Eukaryotic translation initiation factor 5B (EIF5B), Sus scrofa

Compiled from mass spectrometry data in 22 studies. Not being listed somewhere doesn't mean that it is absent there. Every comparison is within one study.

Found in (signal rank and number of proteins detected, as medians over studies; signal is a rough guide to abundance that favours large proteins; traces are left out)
* endometrium: #470 of 5100 (1 study)
* anterior pituitary cells: #580 of 6400 (1 study)
* pancreatic ductal organoids: #820 of 8300 (1 study)
* granulosa cells: #660 of 3700 (2 studies, 270 to 1100)
* IPEC-J2 cells (Sus scrofa with Salmonella enterica): #610 of 2100 (1 study)
* pancreas: #1200 of 6500 (2 studies, 790 to 1600)
* stomach fundus: #750 of 2400 (1 study)
* IPEC-J2 cells: #720 of 2000 (1 study)
* right ventricle: #1200 of 5000 (1 study)
* left ventricle: #1200 of 5000 (1 study)
* peripheral blood mononuclear cells: #910 of 2800 (1 study)
* right atrium: #1200 of 5200 (1 study)
* left atrium: #1300 of 5200 (1 study)
* liver: #1400 of 5600 (1 study)
* lung: #1100 of 2800 (2 studies, 550 to 1700)
* ileum: #1400 of 3300 (1 study)
* proximal colon: #1500 of 3500 (1 study)
* kidney: #1500 of 3300 (1 study)
* lung: #1800 of 4200 (2 studies, 1300 to 2200)
* distal colon: #1500 of 3200 (1 study)
* airway leukocytes: #1400 of 2400 (1 study)
* artery: #1300 of 2100 (1 study)
* stomach pylorus: #1700 of 3000 (1 study)
* duodenum: #1800 of 3500 (1 study)
* cecum: #1800 of 3500 (1 study)
* breast: #1500 of 2200 (1 study)
* lung lower lobe: #1800 of 3200 (1 study)
* skeletal muscle: #1900 of 3000 (1 study)
* lung upper lobe: #1800 of 2900 (1 study)
* jejunum: #2000 of 3500 (1 study)
* longissimus dorsi muscle: #2700 of 5100 (1 study)
* caudate nucleus: #3000 of 5100 (1 study)
* cerebral cortex: #3100 of 4600 (1 study)